# Exoproteome of Pseudomonas aeruginosa PaII.17 grown in monoculture

The proteins released into the culture medium by the cystic fibrosis isolate P. aeruginosa PaII.17, grown alone, were identified. Many P. aeruginosa virulence factors are secreted: for example elastase (LasB) and exotoxin A leave the cell through the type II system, while ExoS and ExoT are injected into host cells by the type III system.

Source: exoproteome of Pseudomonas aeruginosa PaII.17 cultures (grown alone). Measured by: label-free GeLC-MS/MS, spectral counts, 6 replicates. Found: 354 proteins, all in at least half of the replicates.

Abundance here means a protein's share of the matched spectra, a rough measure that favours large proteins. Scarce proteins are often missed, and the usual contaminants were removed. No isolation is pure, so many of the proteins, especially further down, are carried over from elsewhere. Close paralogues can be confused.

rank	id	description	amount (%)
1	WP_043103599.1	pilin	5.2
2	WP_247073226.1	elongation factor Tu, partial	4.1
3	WP_034021261.1	type 4a pilus biogenesis protein PilY1	3.2
4	WP_003085173.1	phage tail sheath family protein	3
5	lasB	Elastase	2.5
6	icd	Isocitrate dehydrogenase [NADP]	2.2
7	WP_074234114.1	exotoxin A	2
8	WP_023094317.1	ImpA family metalloprotease	1.9
9	WP_080911815.1	ATP-dependent chaperone ClpB	1.6
10	WP_247073053.1	virulence-associated V antigen	1.6
11	WP_023112819.1	flagellar hook-associated protein FlgK	1.6
12	rpoB	DNA-directed RNA polymerase subunit beta	1.6
13	rpsA	Small ribosomal subunit protein bS1	1.5
14	WP_247072956.1	MBG domain-containing protein	1.3
15	exoS	Secreted exoenzyme S	1.2
16	ahpC	Alkyl hydroperoxide reductase C	1.1
17	WP_058167092.1	metalloendopeptidase Mep72	1.1
18	htpG	Chaperone protein HtpG	1.1
19	aotJ	L-arginine-binding protein	1
20	PA1342	L-glutamate/L-aspartate-binding protein	1
21	gltA	Citrate synthase	0.98
22	WP_247072816.1	two-partner secretion system putative hemagglutinin TpsA2	0.97
23	sucD	Succinate--CoA ligase [ADP-forming] subunit alpha	0.94
24	arcA	Arginine deiminase	0.93
25	katA	Catalase A	0.87
26	ppsA	Phosphoenolpyruvate synthase	0.87
27	acnA	Aconitate hydratase A	0.86
28	WP_023108029.1	elongation factor G	0.83
29	aspC	Aspartate aminotransferase	0.83
30	aceE	Pyruvate dehydrogenase E1 component	0.82
31	braC	Leucine-, isoleucine-, valine-, threonine-, and alanine-binding protein	0.81
32	pckA	Phosphoenolpyruvate carboxykinase (ATP)	0.8
33	WP_023107685.1	phosphoglycerate kinase	0.79
34	edd	Phosphogluconate dehydratase	0.79
35	etfB	Electron transfer flavoprotein subunit beta	0.78
36	WP_031638974.1	aminopeptidase N	0.76
37	WP_034021263.1	isoleucine--tRNA ligase	0.73
38	WP_023113414.1	T3SS effector bifunctional cytotoxin exoenzyme T	0.73
39	pal	Peptidoglycan-associated lipoprotein	0.71
40	WP_247073058.1	2-oxoglutarate dehydrogenase complex dihydrolipoyllysine-residue succinyltransferase	0.68
41	WP_062842580.1	fatty acid oxidation complex subunit alpha FadB	0.68
42	WP_029610792.1	FAD-binding protein	0.68
43	oprF	Outer membrane porin F	0.67
44	dnaN	Beta sliding clamp	0.66
45	trxA	Thioredoxin	0.64
46	ansB	Glutaminase-asparaginase	0.6
47	gatA	Glutamyl-tRNA(Gln) amidotransferase subunit A	0.58
48	hisD	Histidinol dehydrogenase	0.58
49	azu	Azurin	0.58
50	rplY	Large ribosomal subunit protein bL25	0.58
51	sodB	Superoxide dismutase [Fe]	0.56
52	carB	Carbamoyl phosphate synthase large chain	0.53
53	WP_080911365.1	phage tail protein	0.53
54	WP_031755825.1	isocitrate lyase	0.53
55	argS	Arginine--tRNA ligase	0.52
56	accC	Biotin carboxylase	0.51
57	dapA	4-hydroxy-tetrahydrodipicolinate synthase	0.48
58	fabY	Beta-ketoacyl-[acyl-carrier-protein] synthase FabY	0.46
59	WP_080911596.1	RHS repeat protein	0.46
60	WP_247073050.1	type III secretion system translocon subunit PopD	0.46
61	WP_080911336.1	chemotaxis signal transduction system protein ChpA	0.46
62	WP_080911461.1	methionine--tRNA ligase	0.45
63	WP_033940985.1	leucyl aminopeptidase	0.45
64	infB	Translation initiation factor IF-2	0.44
65	ilvE	Branched-chain-amino-acid aminotransferase	0.43
66	glnA	Glutamine synthetase	0.42
67	argC	N-acetyl-gamma-glutamyl-phosphate reductase	0.42
68	WP_031636331.1	ribonuclease E	0.4
69	fba	Fructose-bisphosphate aldolase	0.4
70	argH	Argininosuccinate lyase	0.37
71	oprI	Major outer membrane lipoprotein	0.36
72	mmsA	Methylmalonate-semialdehyde dehydrogenase [acylating]	0.36
73	aspA	Aspartate ammonia-lyase	0.36
74	WP_176605861.1	cysteine--tRNA ligase	0.35
75	WP_031756342.1	ribonucleoside-diphosphate reductase subunit alpha	0.35
76	WP_080911876.1	type 4a pilus secretin PilQ	0.35
77	WP_034015156.1	3-deoxy-7-phosphoheptulonate synthase	0.34
78	WP_033974702.1	S-type pyocin domain-containing protein	0.33
79	WP_247072894.1	phenylalanine--tRNA ligase subunit beta	0.31
80	WP_080911598.1	aminomethyl-transferring glycine dehydrogenase	0.3
81	WP_247072839.1	type I-F CRISPR-associated protein Csy3	0.3
82	fumC1	Fumarate hydratase class II 1	0.3
83	WP_247073030.1	transketolase	0.3
84	WP_012613485.1	cystine ABC transporter substrate-binding protein	0.29
85	lysS	Lysine--tRNA ligase	0.29
86	pyrC	Dihydroorotase	0.29
87	asd	Aspartate-semialdehyde dehydrogenase	0.28
88	spuE	Spermidine-binding periplasmic protein SpuE	0.26
89	WP_080911444.1	phosphoribosylformylglycinamidine synthase	0.26
90	WP_023126885.1	polyamine ABC transporter substrate-binding protein	0.26
91	WP_121327465.1	threonine--tRNA ligase	0.25
92	WP_247072907.1	transaldolase	0.25
93	rho	Transcription termination factor Rho	0.25
94	suhB	Nus factor SuhB	0.25
95	WP_196797930.1	2-isopropylmalate synthase	0.23
96	WP_277609042.1	AAA family ATPase	0.23
97	glyS	Glycine--tRNA ligase beta subunit	0.23
98	WP_247073040.1	bifunctional methylenetetrahydrofolate dehydrogenase/methenyltetrahydrofolate cyclohydrolase FolD	0.22
99	WP_023110521.1	Tex family protein	0.22
100	glmU	Bifunctional protein GlmU	0.21
101	WP_247072963.1	bifunctional glutamate N-acetyltransferase/amino-acid acetyltransferase ArgJ	0.21
102	fpr	Ferredoxin--NADP reductase	0.21
103	PA3922	Uncharacterized protein PA3922	0.21
104	ribH	6,7-dimethyl-8-ribityllumazine synthase	0.21
105	WP_247073028.1	phage tail tape measure protein	0.2
106	WP_247073145.1	cholesterol oxidase substrate-binding domain-containing protein	0.2
107	bfrB	Bacterioferritin BfrB	0.2
108	ppa	Inorganic pyrophosphatase	0.2
109	ssb	Single-stranded DNA-binding protein	0.2
110	accB	Biotin carboxyl carrier protein of acetyl-CoA carboxylase	0.2
111	WP_071535771.1	DUF6392 family protein	0.2
112	WP_023130602.1	glutamine--fructose-6-phosphate transaminase (isomerizing)	0.19
113	WP_152934773.1	indole-3-glycerol phosphate synthase TrpC	0.19
114	PA1579	Uncharacterized protein PA1579	0.19
115	pilJ	Protein PilJ	0.19
116	WP_155713556.1	baseplate J/gp47 family protein	0.19
117	WP_080911485.1	bifunctional prephenate dehydrogenase/3-phosphoshikimate 1-carboxyvinyltransferase	0.18
118	leuB	3-isopropylmalate dehydrogenase	0.18
119	argF	Ornithine carbamoyltransferase, anabolic	0.18
120	rpoD	RNA polymerase sigma factor RpoD	0.17
121	lysC	Aspartokinase	0.17
122	WP_231296159.1	DUF6531 domain-containing protein	0.17
123	WP_080911496.1	motility hub landmark protein FimV	0.17
124	fur	Ferric uptake regulation protein	0.17
125	WP_031635309.1	aldehyde dehydrogenase family protein, partial	0.17
126	WP_080911455.1	zinc-binding alcohol dehydrogenase family protein	0.17
127	PA5217	Probable binding protein component of ABC iron transporter PA5217	0.17
128	WP_043089493.1	MaoC family dehydratase	0.17
129	WP_080911861.1	phosphoribosylamine--glycine ligase	0.16
130	def	Peptide deformylase	0.16
131	nuoF	NADH-quinone oxidoreductase subunit F	0.16
132	WP_058170246.1	hypothetical protein	0.16
133	WP_023090996.1	DNA polymerase I	0.16
134	hemN	Oxygen-independent coproporphyrinogen III oxidase	0.16
135	WP_023100134.1	thiazole synthase	0.16
136	fabG	3-oxoacyl-[acyl-carrier-protein] reductase FabG	0.16
137	WP_023131585.1	metalloprotease PmbA	0.16
138	WP_152934616.1	homoserine dehydrogenase	0.16
139	pheS	Phenylalanine--tRNA ligase alpha subunit	0.16
140	WP_009877011.1	MetQ/NlpA family ABC transporter substrate-binding protein	0.16
141	accA	Acetyl-coenzyme A carboxylase carboxyl transferase subunit alpha	0.15
142	WP_080911875.1	3-dehydroquinate synthase	0.15
143	topA	DNA topoisomerase 1	0.15
144	gltX	Glutamate--tRNA ligase	0.15
145	WP_235574969.1	metalloprotease TldD	0.15
146	purF	Amidophosphoribosyltransferase	0.15
147	WP_033963192.1	ABC transporter substrate-binding protein	0.14
148	WP_031756977.1	cytochrome-c peroxidase CcpA	0.14
149	WP_043173443.1	tryptophan--tRNA ligase	0.14
150	acpP1	Acyl carrier protein 1	0.14
151	WP_058152673.1	bifunctional O-acetylhomoserine aminocarboxypropyltransferase/cysteine synthase	0.14
152	WP_247072946.1	WYL domain-containing protein	0.14
153	PA3004	S-methyl-5'-thioinosine phosphorylase	0.13
154	WP_080911838.1	Mks condensin complex protein MksF	0.13
155	aguA	Agmatine deiminase	0.13
156	dctP	C4-dicarboxylate-binding periplasmic protein DctP	0.12
157	carA	Carbamoyl phosphate synthase small chain	0.12
158	purK	N5-carboxyaminoimidazole ribonucleotide synthase	0.12
159	fdxA	Ferredoxin 1	0.12
160	WP_034021259.1	type 4a pilus minor pilin PilW	0.11
161	WP_202414005.1	pyridoxine 5'-phosphate synthase	0.11
162	WP_015502812.1	nitroreductase family protein	0.11
163	purE	N5-carboxyaminoimidazole ribonucleotide mutase	0.11
164	pdxH	Pyridoxine/pyridoxamine 5'-phosphate oxidase	0.11
165	WP_080911874.1	AAA family ATPase	0.11
166	WP_023084576.1	enoyl-CoA hydratase/isomerase family protein	0.11
167	ggt	Glutathione hydrolase proenzyme	0.11
168	WP_247072827.1	outer membrane assembly lipoprotein YfiO	0.11
169	WP_023107845.1	type 4a pilus minor pilin PilE	0.11
170	WP_247073034.1	dihydroorotase	0.1
171	dadA1	D-amino acid dehydrogenase 1	0.1
172	gloA	Lactoylglutathione lyase	0.1
173	WP_080911663.1	molybdate ABC transporter substrate-binding protein	0.1
174	sctF	Type 3 secretion system needle filament protein	0.1
175	pagL	Lipid A deacylase PagL	0.1
176	WP_105750867.1	branched-chain amino acid ABC transporter substrate-binding protein	0.098
177	pilO	Type IV pilus inner membrane component PilO	0.097
178	PA14_57130	Nucleotide-binding protein PA14_57130	0.09
179	WP_034026619.1	cob(I)yrinic acid a,c-diamide adenosyltransferase	0.09
180	WP_043173446.1	penicillin-binding protein activator	0.089
181	nirM	Cytochrome c-551	0.088
182	hscA	Chaperone protein HscA homolog	0.088
183	WP_023090486.1	serine protease inhibitor ecotin	0.086
184	WP_031633468.1	imidazolonepropionase	0.086
185	cysM	Cysteine synthase B	0.083
186	greA	Transcription elongation factor GreA	0.082
187	arcC	Carbamate kinase	0.08
188	pheA	Bifunctional chorismate mutase/prephenate dehydratase	0.08
189	rpsP	Small ribosomal subunit protein bS16	0.079
190	PA4738	UPF0337 protein PA4738	0.079
191	pilT	Type IV pilus retractation ATPase PilT	0.078
192	WP_198429454.1	zinc ABC transporter substrate-binding protein	0.078
193	WP_031631481.1	ABC transporter substrate-binding protein	0.078
194	WP_080911902.1	chorismate lyase	0.078
195	WP_033938007.1	adenosylmethionine--8-amino-7-oxononanoate transaminase	0.077
196	WP_080911812.1	carboxylating nicotinate-nucleotide diphosphorylase	0.077
197	fptA	Fe(3+)-pyochelin receptor	0.077
198	ppiA	Peptidyl-prolyl cis-trans isomerase A	0.075
199	WP_247072958.1	ATP-binding protein	0.072
200	WP_080911483.1	TRZ/ATZ family hydrolase	0.071
201	WP_155664641.1	4-hydroxythreonine-4-phosphate dehydrogenase PdxA	0.071
202	spuC	Putrescine--pyruvate aminotransferase	0.07
203	glpD	Glycerol-3-phosphate dehydrogenase	0.069
204	WP_057380294.1	DEAD/DEAH box helicase	0.067
205	kynA	Tryptophan 2,3-dioxygenase	0.065
206	WP_175607086.1	glycine--tRNA ligase subunit alpha	0.065
207	tpx	Thiol peroxidase	0.064
208	phoP	Two-component response regulator PhoP	0.064
209	PA5198	Murein tetrapeptide carboxypeptidase	0.064
210	lptH	Lipopolysaccharide export system protein LptH	0.063
211	WP_033983684.1	pitrilysin family protein	0.063
212	WP_043174602.1	serralysin family metalloprotease AprA	0.063
213	PA3435	Uncharacterized protein PA3435	0.062
214	WP_034022558.1	peptide-methionine (S)-S-oxide reductase MsrA	0.061
215	WP_023126561.1	ABC transporter substrate-binding protein	0.06
216	WP_196240732.1	autotransporter domain-containing protein	0.06
217	apeB	Probable M18 family aminopeptidase 2	0.056
218	WP_080911767.1	phosphoribosylformylglycinamidine cyclo-ligase	0.055
219	pilN	Type IV pilus inner membrane component PilN	0.055
220	WP_155680484.1	M14 family metallopeptidase	0.054
221	cc4	Cytochrome c4	0.054
222	qor	Quinone oxidoreductase	0.054
223	WP_247073105.1	ABC transporter substrate-binding protein	0.054
224	WP_031693140.1	glutamate synthase large subunit	0.054
225	hslO	33 kDa chaperonin	0.053
226	WP_247072942.1	DUF87 domain-containing protein	0.052
227	WP_247073026.1	glycoside hydrolase family 19 protein	0.05
228	WP_058131494.1	signal recognition particle-docking protein FtsY	0.05
229	WP_023125402.1	NADH:flavin oxidoreductase/NADH oxidase	0.05
230	WP_281439593.1	D-hexose-6-phosphate mutarotase	0.049
231	WP_281439733.1	contractile injection system protein, VgrG/Pvc8 family	0.048
232	bamB	Outer membrane protein assembly factor BamB	0.048
233	parC	DNA topoisomerase 4 subunit A	0.048
234	WP_003112509.1	hypothetical protein	0.047
235	WP_031755691.1	beta-N-acetylhexosaminidase	0.047
236	cysG	Siroheme synthase	0.047
237	WP_022579761.1	amino acid ABC transporter substrate-binding protein	0.047
238	gatC	Glutamyl-tRNA(Gln) amidotransferase subunit C	0.046
239	WP_003103183.1	acireductone synthase	0.046
240	WP_003120562.1	succinyl-diaminopimelate desuccinylase	0.045
241	WP_088170784.1	3-carboxy-cis,cis-muconate cycloisomerase	0.045
242	anr	Transcriptional activator protein anr	0.045
243	WP_023083895.1	thymidylate synthase	0.044
244	trpB	Tryptophan synthase beta chain	0.044
245	WP_247072809.1	type VI secretion system contractile sheath large subunit	0.043
246	ivy	Inhibitor of vertebrate lysozyme	0.043
247	ptsN	Nitrogen regulatory protein	0.042
248	WP_043084709.1	glycerophosphodiester phosphodiesterase	0.041
249	hldE	Bifunctional protein HldE	0.038
250	WP_247072876.1	NADH-quinone oxidoreductase subunit C/D	0.036
251	gyrB	DNA gyrase subunit B	0.036
252	WP_080911364.1	phage tail protein I	0.035
253	WP_033994183.1	esterase-like activity of phytase family protein	0.034
254	PA1204	NAD(P)H-dependent FMN reductase PA1204	0.034
255	WP_247073111.1	CyaA/EF/ExoY family adenylyl cyclase toxin	0.034
256	WP_080911610.1	xanthine dehydrogenase family protein molybdopterin-binding subunit	0.034
257	WP_263300502.1	low-specificity L-threonine aldolase	0.034
258	WP_034025733.1	3-isopropylmalate dehydratase large subunit	0.033
259	cspA	Major cold shock protein CspA	0.032
260	WP_080911369.1	phage tail protein	0.032
261	aroQ1	3-dehydroquinate dehydratase 1	0.032
262	WP_080911504.1	3-deoxy-manno-octulosonate cytidylyltransferase	0.031
263	WP_080911316.1	carboxymuconolactone decarboxylase family protein	0.031
264	WP_281439698.1	OmpA family protein	0.03
265	nuoE	NADH-quinone oxidoreductase subunit E	0.03
266	WP_080911832.1	redox-regulated ATPase YchF	0.03
267	WP_043174653.1	Nif3-like dinuclear metal center hexameric protein	0.03
268	rsfS	Ribosomal silencing factor RsfS	0.029
269	WP_057380910.1	FAD-binding and (Fe-S)-binding domain-containing protein	0.029
270	gshA	Glutamate--cysteine ligase	0.029
271	WP_080911298.1	methionyl-tRNA formyltransferase	0.029
272	WP_080911771.1	M14 family metallopeptidase	0.029
273	glk	Glucokinase	0.028
274	WP_034025660.1	DUF4124 domain-containing protein	0.028
275	WP_023875868.1	DUF853 family protein	0.027
276	WP_034002710.1	uroporphyrinogen decarboxylase	0.027
277	WP_023126229.1	NAD(P)H-dependent glycerol-3-phosphate dehydrogenase	0.027
278	WP_080911644.1	cyanase	0.027
279	speA	Biosynthetic arginine decarboxylase	0.027
280	fdx	2Fe-2S ferredoxin	0.027
281	WP_015502936.1	cellulase family glycosylhydrolase	0.027
282	phoU	Phosphate-specific transport system accessory protein PhoU homolog	0.026
283	WP_080911825.1	M48 family metallopeptidase	0.026
284	galU	UTP--glucose-1-phosphate uridylyltransferase	0.026
285	WP_247072797.1	alkyl hydroperoxide reductase subunit F	0.026
286	WP_080911334.1	glutathione synthase	0.025
287	WP_247072975.1	hypothetical protein	0.024
288	pilG	Protein PilG	0.024
289	WP_247072916.1	phosphoenolpyruvate--protein phosphotransferase	0.024
290	rpmG	Large ribosomal subunit protein bL33	0.024
291	WP_080911806.1	ABC transporter substrate-binding protein	0.024
292	WP_070742965.1	malate dehydrogenase (quinone)	0.023
293	WP_080911810.1	TonB-dependent siderophore receptor PiuD	0.023
294	csd	Probable cysteine desulfurase	0.023
295	WP_247072976.1	HIT domain-containing protein	0.022
296	WP_080911666.1	methionine synthase	0.022
297	WP_009313819.1	transcription-repair coupling factor	0.022
298	ubiG	Ubiquinone biosynthesis O-methyltransferase	0.021
299	WP_247073033.1	twitching motility response regulator PilH	0.021
300	WP_034074687.1	DUF1090 domain-containing protein	0.021
301	WP_034049263.1	hypothetical protein	0.02
302	WP_033943225.1	non-ribosomal peptide synthetase	0.02
303	WP_080911778.1	Fe/S-dependent 2-methylisocitrate dehydratase AcnD	0.02
304	nudC	NAD-capped RNA hydrolase NudC	0.019
305	parE	DNA topoisomerase 4 subunit B	0.019
306	WP_034003365.1	YajG family lipoprotein	0.018
307	WP_003082587.1	TonB-dependent vitamin B12 receptor	0.018
308	WP_003095737.1	FAD-dependent oxidoreductase	0.017
309	ddlB	D-alanine--D-alanine ligase B	0.017
310	WP_247073024.1	phage tail tape measure C-terminal domain-containing protein	0.017
311	WP_034024675.1	ABC transporter substrate-binding protein	0.017
312	PA0394	Pyridoxal phosphate homeostasis protein	0.016
313	WP_071535155.1	VWA domain-containing protein	0.016
314	WP_073652676.1	lysine-specific pyridoxal 5'-phosphate-dependent carboxylase LdcA	0.016
315	WP_029611052.1	CoA-acylating methylmalonate-semialdehyde dehydrogenase	0.016
316	pilP	Type IV pilus inner membrane component PilP	0.016
317	WP_020751085.1	ABC transporter substrate-binding protein	0.014
318	WP_077563768.1	DEAD/DEAH box helicase	0.014
319	WP_023434552.1	carboxy-S-adenosyl-L-methionine synthase CmoA	0.014
320	WP_220274326.1	glycine oxidase ThiO	0.014
321	WP_080911698.1	chemotaxis response regulator protein-glutamate methylesterase	0.014
322	WP_080911597.1	glycine cleavage system protein GcvH	0.014
323	WP_028681064.1	NAD(P)H:quinone oxidoreductase	0.014
324	WP_031642923.1	DUF2066 domain-containing protein	0.014
325	WP_080911807.1	metallopeptidase MdpA	0.014
326	WP_033953639.1	acetate--CoA ligase	0.014
327	WP_003162917.1	type I-F CRISPR-associated protein Csy1	0.013
328	thrB	Homoserine kinase	0.013
329	WP_080911817.1	c-type cytochrome	0.013
330	WP_124125246.1	acetate--CoA ligase	0.013
331	WP_003109317.1	DUF2845 domain-containing protein	0.013
332	WP_058131490.1	N-acylhomoserine lactone acylase HacB	0.012
333	WP_247072820.1	16S rRNA (guanine(527)-N(7))-methyltransferase RsmG	0.011
334	WP_281439654.1	biofilm-associated metzincin protease inhibitor BamI	0.011
335	WP_034052294.1	UDP-4-amino-4,6-dideoxy-N-acetyl-beta-L-altrosamine transaminase	0.011
336	WP_033984869.1	2-hydroxyacid dehydrogenase	0.011
337	WP_033941029.1	SDR family oxidoreductase	0.01
338	WP_034003239.1	DUF4124 domain-containing protein	0.01
339	WP_247073072.1	ATP-dependent RNA helicase HrpA	0.0097
340	WP_155684459.1	ATP-binding protein	0.0072
341	WP_155931368.1	cyclic-di-GMP receptor FimW	0.0072
342	rsgA	Small ribosomal subunit biogenesis GTPase RsgA	0.0072
343	WP_019371629.1	23S rRNA pseudouridine(955/2504/2580) synthase RluC	0.0072
344	WP_016253070.1	phosphoenolpyruvate carboxylase	0.0072
345	glpR	Glycerol-3-phosphate regulon repressor	0.0072
346	hldD	ADP-L-glycero-D-manno-heptose-6-epimerase	0.0068
347	bkdA1	2-oxoisovalerate dehydrogenase subunit alpha	0.0068
348	gmk	Guanylate kinase	0.0068
349	WP_247072930.1	TonB-dependent Fe(3+) dicitrate receptor FecA	0.0068
350	WP_247072910.1	ribonuclease T	0.0068
351	katB	Catalase	0.0068
352	WP_080911486.1	(d)CMP kinase	0.0068
353	WP_080911359.1	alpha/beta hydrolase family protein	0.0067
354	cheY	Chemotaxis protein CheY	0.0067

Secreted virulence factors are prominent, including elastase LasB, exotoxin A, the type III effectors ExoS and ExoT, and the needle-tip protein PcrV (V antigen). Pilin and the pilus-associated adhesin PilY1 are also near the top. Abundant cytoplasmic proteins such as elongation factor Tu and isocitrate dehydrogenase are likely released by cell lysis or in vesicles, so not every protein here is actively secreted.